# ENSA, Alpha-endosulfine in Homo sapiens (entries 1 to 273 of 820)

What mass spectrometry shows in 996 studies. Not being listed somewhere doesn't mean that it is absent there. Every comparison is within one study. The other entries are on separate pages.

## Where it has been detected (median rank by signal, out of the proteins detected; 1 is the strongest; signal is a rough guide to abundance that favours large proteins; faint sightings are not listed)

- MCF7-TR cells [rank 140 of 1300 (1 study)]
- AMO-1 cells [rank 250 of 3900 (2 studies, 150 to 350)]
- mobilized peripheral blood CD34+ cells [rank 400 of 8300 (1 study)]
- leukemic stem/progenitor cells [rank 400 of 7800 (1 study)]
- HEK293A cells [rank 380 of 4400 (1 study)]
- Merkel cell carcinoma xenograft tumor (Homo sapiens with Mus musculus) [rank 650 of 11000 (1 study)]
- OPM-2 cells [rank 600 of 8100 (1 study)]
- lymphoma cell lines [rank 650 of 9100 (1 study)]
- KM12SM cells [rank 640 of 6700 (1 study)]
- B cells [rank 550 of 4900 (2 studies, 460 to 650)]
- PANC-1 and stellate cell co-culture [rank 370 of 2200 (1 study)]
- dorsolateral prefrontal cortex [rank 440 of 2800 (1 study)]
- oral squamous cell carcinoma [rank 560 of 4600 (1 study)]
- T-ALL cells [rank 730 of 7500 (1 study)]
- stem cell-derived islets [rank 590 of 4700 (1 study)]
- skeletal muscle interstitial fluid [rank 170 of 380 (1 study)]
- RC-K8 cells [rank 790 of 7800 (1 study)]
- VCaP cells [rank 710 of 6300 (2 studies, 440 to 980)]
- aortic smooth muscle cells [rank 650 of 5300 (1 study)]
- buccal epithelial cells [rank 190 of 440 (1 study)]
- OCI-AML3 cells [rank 600 of 4300 (3 studies, 420 to 790)]
- NT2 cells [rank 730 of 6100 (2 studies, 270 to 1200)]
- LP-1 cells [rank 840 of 8100 (1 study)]
- telencephalic organoids [rank 740 of 5900 (1 study)]
- bronchoalveolar lavage fluid [rank 370 of 1400 (2 studies, 310 to 430)]
- HEL cells [rank 720 of 5500 (1 study)]
- Huh7 xenograft tumor (Homo sapiens with Mus musculus) [rank 650 of 4400 (1 study)]
- SEM cells [rank 880 of 8100 (1 study)]
- pancreatic stellate cells [rank 320 of 1000 (1 study)]
- intestine [rank 460 of 2200 (1 study)]
- RPMI-8226 cells [rank 810 of 6200 (2 studies, 680 to 940)]
- BeWo b30 cells [rank 660 of 4000 (1 study)]
- bronchoalveolar lavage fluid (Homo sapiens with Severe acute respiratory syndrome coronavirus 2) [rank 280 of 720 (1 study)]
- SKM-1 cells [rank 820 of 6000 (1 study)]
- KM12C cells [rank 870 of 6800 (1 study)]
- double-positive cells [rank 810 of 5800 (1 study)]
- neuroblastoma cells [rank 560 of 2700 (2 studies, 470 to 640)]
- hematopoietic stem cells [rank 630 of 3500 (1 study)]
- MM.1S cells [rank 810 of 5600 (8 studies, middle half 660 to 1400)]
- THP-1 cells (Homo sapiens with Mycobacterium marinum) [rank 590 of 3100 (1 study)]
- Kasumi-1 cells [rank 730 of 4500 (3 studies, 480 to 1400)]
- neural progenitor cells [rank 880 of 6500 (4 studies, 680 to 1200)]
- uterine fluid [rank 540 of 2400 (1 study)]
- epidermis of skin equivalent [rank 680 of 3700 (1 study)]
- HCC1937 cells [rank 720 of 4100 (1 study)]
- OCI-AML2 cells [rank 820 of 5200 (2 studies, 600 to 1000)]
- CD4+ T cells [rank 830 of 5300 (2 studies, 740 to 910)]
- OMM2.5 cells [rank 660 of 3400 (1 study)]
- SK-N-BE(2)-C cells [rank 790 of 4700 (1 study)]
- neurons [rank 870 of 5800 (1 study)]
- tonsil [rank 820 of 5000 (1 study)]
- melanoma tumor [rank 600 of 2700 (1 study)]
- HEK293T cells (Homo sapiens with Severe acute respiratory syndrome coronavirus 2) [rank 840 of 5200 (1 study)]
- prostate cancer cells [rank 980 of 7100 (3 studies, 710 to 2900)]
- HEK293 cells [rank 920 of 6100 (43 studies, middle half 640 to 1800)]
- Flp-In 293 cells [rank 1000 of 7700 (1 study)]
- MCF-7 cells [rank 810 of 4600 (32 studies, middle half 520 to 1200)]
- EBC-1 cells [rank 850 of 5000 (2 studies, 770 to 930)]
- skin organoid epidermis [rank 1000 of 7100 (1 study)]
- HEK293T cells [rank 880 of 5300 (42 studies, middle half 670 to 1600)]
- MD55A3 cells [rank 1100 of 7700 (1 study)]
- PL-21 cells [rank 930 of 5700 (1 study)]
- iPSC-derived dopaminergic neurons [rank 1200 of 8800 (1 study)]
- urothelial cells [rank 1100 of 7500 (1 study)]
- KG-1a cells [rank 960 of 6000 (1 study)]
- 143B cells [rank 840 of 4500 (1 study)]
- hippocampus [rank 800 of 4100 (3 studies, 520 to 820)]
- THP-1 macrophages [rank 880 of 4900 (9 studies, middle half 780 to 1300)]
- frontal cortex [rank 770 of 3700 (4 studies, 680 to 2000)]
- SK-BR-3 cells [rank 840 of 4500 (2 studies, 620 to 1100)]
- 293T cells (Homo sapiens with Severe acute respiratory syndrome coronavirus 2) [rank 1100 of 7600 (1 study)]
- SET-2 cells [rank 980 of 5900 (1 study)]
- OVCAR-3 cells [rank 990 of 6000 (2 studies, 560 to 1400)]
- HMy2.C1R cells [rank 1100 of 7700 (1 study)]
- urothelial cells (Homo sapiens with BK polyomavirus) [rank 1100 of 7500 (1 study)]
- A549-ACE2 cells (Homo sapiens with Severe acute respiratory syndrome-related coronavirus) [rank 970 of 5700 (1 study)]
- iPSC-derived midbrain dopaminergic neurons [rank 1100 of 6800 (2 studies, 770 to 1300)]
- ME-1 cells [rank 980 of 5800 (1 study)]
- QBI-293 cells [rank 1100 of 7000 (1 study)]
- UT-7 cells [rank 1000 of 5900 (1 study)]
- CD34+ hematopoietic stem/progenitor cells [rank 1100 of 7000 (1 study)]
- HCT-15 cells [rank 1000 of 5900 (2 studies, 420 to 1600)]
- AC16 cells [rank 1100 of 6500 (2 studies, 870 to 1300)]
- endothelial colony forming cells [rank 1200 of 8300 (1 study)]
- platelets [rank 790 of 3500 (5 studies, 500 to 1400)]
- K562 cells [rank 1100 of 6200 (19 studies, middle half 730 to 1500)]
- EOL-1 cells [rank 1000 of 5900 (1 study)]
- stem cell-derived cerebral organoids [rank 1000 of 5600 (1 study)]
- luminal progenitor cells [rank 1000 of 5800 (1 study)]
- PNT1A cells [rank 1000 of 5300 (1 study)]
- KMS-34 cells [rank 940 of 4700 (1 study)]
- HEK293 Flp-In cells [rank 1300 of 8400 (1 study)]
- SK-OV-3 cells [rank 730 of 2800 (4 studies, 150 to 2000)]
- iPSC-derived cardiomyocyte differentiation culture [rank 910 of 4400 (1 study)]
- epidermis [rank 710 of 2600 (1 study)]
- SU-DIPGXIII cells [rank 710 of 2600 (1 study)]
- esophagus [rank 1100 of 5800 (3 studies, 640 to 3500)]
- brain [rank 960 of 4700 (3 studies, 940 to 1800)]
- pancreatic neuroendocrine neoplasm [rank 1200 of 7000 (1 study)]
- HUVEC-CS cells [rank 1100 of 5900 (1 study)]
- microglia [rank 1200 of 7200 (1 study)]
- KURAMOCHI cells [rank 1000 of 5100 (1 study)]
- MM6 cells [rank 1100 of 5900 (1 study)]
- 293T cells [rank 1300 of 7600 (1 study)]
- CD8+ T cells [rank 740 of 2600 (1 study)]
- HEL92.1.7 cells [rank 1100 of 5800 (1 study)]
- A549-ACE2 cells [rank 1100 of 5400 (2 studies, 880 to 1200)]
- chronic lymphocytic leukemia cells [rank 920 of 4000 (2 studies, 810 to 1000)]
- induced pluripotent stem cells [rank 1300 of 7500 (16 studies, middle half 1000 to 1700)]
- T47D cells [rank 950 of 4300 (8 studies, middle half 750 to 1200)]
- OCI-AML5 cells [rank 1100 of 5900 (1 study)]
- thymus [rank 810 of 3100 (1 study)]
- IMR-32 cells [rank 830 of 3200 (1 study)]
- prostate cancer organoids [rank 1200 of 7100 (1 study)]
- SD-1 cells [rank 1100 of 5700 (1 study)]
- PC-3 cells [rank 1200 of 6600 (8 studies, middle half 1100 to 1800)]
- SK-MEL-28 cells [rank 1500 of 11000 (1 study)]
- Mono-Mac-6 cells [rank 1200 of 6000 (1 study)]
- A2780 cells [rank 1200 of 6100 (4 studies, 670 to 1400)]
- Ramos cells [rank 1000 of 4500 (5 studies, 600 to 2000)]
- T2 cells [rank 1000 of 4700 (1 study)]
- iPSC-derived astrocytes (Homo sapiens with JC polyomavirus) [rank 1300 of 7600 (1 study)]
- HaCaT cells (Homo sapiens with Human alphaherpesvirus 1) [rank 1200 of 5800 (1 study)]
- osteosarcoma cells [rank 1300 of 7100 (1 study)]
- bronchial epithelial cells (Homo sapiens with Severe acute respiratory syndrome coronavirus 2) [rank 1100 of 5400 (1 study)]
- A549-ACE2 cells (Homo sapiens with Severe acute respiratory syndrome coronavirus 2) [rank 1100 of 5400 (2 studies, 890 to 1400)]
- 2-cell embryo [rank 1200 of 6100 (1 study)]
- COR-L24 cells [rank 1400 of 8500 (1 study)]
- pancreatic cancer cell lines [rank 920 of 3500 (1 study)]
- colon organoids [rank 1100 of 4800 (2 studies, 710 to 1500)]
- SIG-M5 cells [rank 1200 of 5800 (1 study)]
- BT-549 cells [rank 1200 of 5900 (4 studies, 1000 to 1500)]
- A375R cells [rank 1200 of 5600 (1 study)]
- A549 cells (Homo sapiens with Influenza A virus) [rank 1400 of 8600 (3 studies, 1100 to 5000)]
- blood serum [rank 570 of 1300 (1 study)]
- Panc-1 cells [rank 1200 of 5900 (7 studies, 390 to 2500)]
- 22Rv1 cells [rank 1100 of 5200 (7 studies, 700 to 4100)]
- umbilical cord blood [rank 740 of 2200 (1 study)]
- keratinocytes [rank 1000 of 4000 (3 studies, 710 to 1700)]
- SK-N-BE(2) cells [rank 1300 of 6600 (2 studies)]
- blood platelets [rank 810 of 2600 (4 studies, 760 to 1400)]
- tumor [rank 1300 of 6200 (1 study)]
- U1 cells (Homo sapiens with Human immunodeficiency virus 1) [rank 1300 of 6400 (1 study)]
- diffuse intrinsic pontine glioma cells [rank 820 of 2600 (1 study)]
- chorionic villus [rank 420 of 680 (1 study)]
- dermal microvascular endothelial cells [rank 1300 of 6700 (2 studies, 1200 to 1500)]
- bronchial epithelial cells (Homo sapiens with Severe acute respiratory syndrome-related coronavirus) [rank 1200 of 5400 (1 study)]
- RKO cells [rank 1300 of 6500 (6 studies, 1100 to 3100)]
- T-REx-293 cells [rank 1400 of 7100 (2 studies, 1100 to 1600)]
- AC16 cells (Homo sapiens with Severe acute respiratory syndrome coronavirus 2) [rank 1100 of 4400 (1 study)]
- PLB-985 cells [rank 1300 of 5900 (1 study)]
- imBMEP-A cells [rank 980 of 3500 (1 study)]
- H460 cells [rank 1300 of 6500 (1 study)]
- lung airway cells [rank 640 of 1500 (1 study)]
- SKOV3-IP1 cells [rank 1300 of 6300 (1 study)]
- BEAS-2B cells [rank 830 of 2500 (1 study)]
- articular chondrocytes [rank 1400 of 7200 (1 study)]
- iPS cells [rank 1400 of 7100 (2 studies, 1000 to 1800)]
- U937 cells [rank 1200 of 5400 (6 studies, 520 to 2600)]
- tumor interstitial fluid [rank 800 of 2200 (1 study)]
- cultured breast cell line [rank 1400 of 6900 (1 study)]
- NT2-D1 cells [rank 1200 of 4800 (1 study)]
- colorectal tumor [rank 1400 of 7000 (2 studies, 1100 to 1700)]
- MCF10A cells [rank 1300 of 5600 (9 studies, middle half 1200 to 1500)]
- MV4-11 cells [rank 1400 of 6700 (5 studies, 440 to 2200)]
- CD3+ T cells [rank 960 of 3100 (1 study)]
- Hs68 cells [rank 590 of 1200 (1 study)]
- KG-1 cells [rank 1400 of 6000 (1 study)]
- HGEK-16 gingival keratinocytes (Homo sapiens with Aggregatibacter actinomycetemcomitans) [rank 1000 of 3300 (1 study)]
- umbilical vein endothelial cells [rank 1300 of 5400 (3 studies, 1200 to 2600)]
- prefrontal cortex [rank 1200 of 5100 (2 studies, 860 to 1600)]
- CD4+CCR6+ T cells [rank 1200 of 5000 (1 study)]
- memory T cells [rank 1300 of 5500 (1 study)]
- monocytes [rank 1000 of 3400 (2 studies, 840 to 1200)]
- blood outgrowth endothelial cells [rank 1600 of 8300 (1 study)]
- kidney endothelial cells [rank 1600 of 8500 (1 study)]
- pleura [rank 1300 of 5500 (1 study)]
- THP-1 cells [rank 1200 of 4800 (15 studies, middle half 900 to 1400)]
- BT-474 cells [rank 1400 of 6100 (3 studies, 690 to 2100)]
- MIA PaCa-2 cells [rank 1300 of 5200 (10 studies, middle half 1200 to 1400)]
- U2OS cells [rank 1500 of 6500 (14 studies, middle half 1300 to 1700)]
- Hs 578T cells [rank 1300 of 5500 (1 study)]
- cardiac endothelial cells [rank 1700 of 8400 (1 study)]
- colorectal cancer organoids [rank 1400 of 6200 (3 studies, 260 to 2700)]
- trophectoderm-like cells [rank 1700 of 8600 (1 study)]
- BT-20 cells [rank 1400 of 6000 (2 studies, 650 to 2200)]
- Jurkat cells [rank 1400 of 5600 (19 studies, middle half 1000 to 1600)]
- H1975 cells [rank 1000 of 3000 (1 study)]
- brain endothelial cells [rank 1700 of 8500 (1 study)]
- H9 embryonic stem cells [rank 1200 of 4600 (1 study)]
- LNCaP cells [rank 1500 of 6400 (4 studies, 620 to 2600)]
- liver endothelial cells [rank 1700 of 8400 (1 study)]
- ovarian tumor [rank 1600 of 7300 (3 studies, 1500 to 3000)]
- premotor cortex [rank 1100 of 3700 (1 study)]
- JeKo-1 cells [rank 1400 of 5500 (1 study)]
- ACH-3P cells [rank 950 of 2600 (1 study)]
- CaOV3 cells [rank 1300 of 5000 (1 study)]
- H1299 cells [rank 1600 of 7300 (3 studies, 1000 to 2200)]
- cultured cancer cells [rank 1700 of 8300 (1 study)]
- HD-MB03 cells [rank 1200 of 4300 (2 studies, 990 to 1500)]
- A-498 cells [rank 1600 of 7400 (1 study)]
- HGEK-16 gingival keratinocytes (Homo sapiens with Aggregatibacter aphrophilus) [rank 1100 of 3300 (1 study)]
- LX-2 cells [rank 1600 of 7300 (2 studies, 1600 to 1700)]
- U251 cells [rank 1600 of 6600 (2 studies, 950 to 2200)]
- peripheral blood leukocytes [rank 1200 of 4100 (1 study)]
- U-87 MG cells [rank 1700 of 7400 (3 studies, 1100 to 3000)]
- interventricular septum [rank 1400 of 5400 (1 study)]
- WPMY-1 cells [rank 1100 of 3100 (1 study)]
- peripheral blood mononuclear cells [rank 1500 of 6100 (4 studies, 670 to 2100)]
- BT40 cells [rank 1300 of 4600 (1 study)]
- IGROV1 cells [rank 1400 of 5200 (1 study)]
- tear fluid [rank 1000 of 2700 (6 studies, 330 to 1400)]
- HAP1 cells [rank 1600 of 7100 (8 studies, middle half 1400 to 2000)]
- colon goblet cells [rank 1600 of 6800 (1 study)]
- SK-N-SH cells (Homo sapiens with Severe acute respiratory syndrome coronavirus 2) [rank 1300 of 4600 (1 study)]
- HK-2 cells (Homo sapiens with Severe acute respiratory syndrome coronavirus 2) [rank 1300 of 4300 (1 study)]
- lung endothelial cells [rank 1800 of 8500 (1 study)]
- podocytes [rank 1100 of 2900 (1 study)]
- reticulocytes [rank 680 of 1200 (1 study)]
- HFFF2 cells [rank 1600 of 6700 (1 study)]
- A549 cells [rank 1700 of 6900 (21 studies, middle half 1400 to 2000)]
- SK-N-BE(2) cells (Homo sapiens with Human alphaherpesvirus 3) [rank 1500 of 5600 (1 study)]
- A375 cells [rank 1500 of 6000 (13 studies, middle half 1100 to 3100)]
- NCI-H1568 cells [rank 1700 of 7200 (1 study)]
- HaCaT cells [rank 1300 of 3900 (7 studies, 730 to 2200)]
- pluripotent stem cells [rank 1500 of 5600 (1 study)]
- HGEK-16 gingival keratinocytes [rank 1100 of 3100 (1 study)]
- THP-1 cells (Homo sapiens with Semliki Forest virus) [rank 1400 of 4900 (1 study)]
- regulatory T cells [rank 1100 of 3100 (1 study)]
- SW620 cells [rank 1600 of 6700 (4 studies, 890 to 2800)]
- renal proximal tubular epithelial cells [rank 1800 of 7500 (1 study)]
- mammary epithelial and breast cancer cell lines [rank 1300 of 4300 (1 study)]
- NB1 cells [rank 1800 of 8300 (2 studies, 1100 to 2600)]
- aortic endothelial cells [rank 1600 of 6100 (2 studies, 1500 to 1700)]
- RS4;11 cells [rank 1500 of 5800 (1 study)]
- AML cells [rank 1500 of 5800 (4 studies, 640 to 2500)]
- JHOC-5 cells [rank 1700 of 6900 (2 studies, 1500 to 1800)]
- monocyte-derived mature dendritic cells (Homo sapiens with Human alphaherpesvirus 2) [rank 1300 of 3900 (1 study)]
- synovial fibroblasts [rank 1300 of 4100 (2 studies, 630 to 2000)]
- SK-MEL-147 cells [rank 1800 of 8000 (1 study)]
- Expi293F cells [rank 1200 of 3400 (1 study)]
- embryoid bodies [rank 1700 of 7200 (1 study)]
- HGEK-16 gingival keratinocytes (Homo sapiens with Aggregatibacter aphrophilus with Aggregatibacter actinomycetemcomitans) [rank 1200 of 3300 (1 study)]
- naive T cells [rank 1500 of 5400 (1 study)]
- conventional CD4+ T cells [rank 1100 of 3000 (1 study)]
- NCI-H660 cells [rank 2000 of 9500 (1 study)]
- NCI-H1975 cells [rank 1800 of 7900 (1 study)]
- glioma stem cells [rank 1900 of 8500 (2 studies, 950 to 2900)]
- AsPC-1 cells [rank 1500 of 5300 (2 studies, 1200 to 1800)]
- ML-2 cells [rank 1600 of 5800 (1 study)]
- renal proximal tubular epithelial cells (Homo sapiens with BK polyomavirus) [rank 1800 of 7500 (1 study)]
- MOLM-13 cells [rank 1800 of 7600 (2 studies, 1400 to 2200)]
- SeAx cells [rank 1200 of 3500 (1 study)]
- ALL-SIL cells [rank 1200 of 3300 (1 study)]
- SH-SY5Y cells [rank 1800 of 7500 (13 studies, middle half 1500 to 3000)]
- neural stem cell spheroids [rank 1100 of 2600 (1 study)]
- MDA-MB-415 cells [rank 1400 of 4000 (1 study)]
- LS180 cells [rank 2200 of 11000 (1 study)]
- LPS141 cells [rank 1700 of 6600 (1 study)]
- SUP-T1 cells [rank 1100 of 2700 (2 studies, 610 to 1600)]
- jejunal enteroids [rank 1800 of 6700 (1 study)]
- iPSC-derived myoblasts [rank 1600 of 5700 (1 study)]
- intestinal organoids [rank 750 of 1200 (2 studies, 380 to 1100)]
- monocyte-derived mature dendritic cells (Homo sapiens with Human alphaherpesvirus 1) [rank 1400 of 3900 (1 study)]
- neural stem cells [rank 2000 of 8400 (2 studies, 1100 to 2900)]
- glioblastoma tumor [rank 1200 of 3100 (1 study)]
- TT cells [rank 2000 of 8100 (1 study)]
- HSB-2 cells [rank 1300 of 3300 (1 study)]
- intrahepatic cholangiocarcinoma cell lines [rank 1100 of 2700 (1 study)]
- testis [rank 1700 of 5700 (1 study)]
- monocyte-derived mature dendritic cells [rank 1400 of 3900 (1 study)]
- Ewing sarcoma cells [rank 1900 of 7300 (1 study)]
- GAMG cells [rank 1800 of 7000 (2 studies, 1800 to 1900)]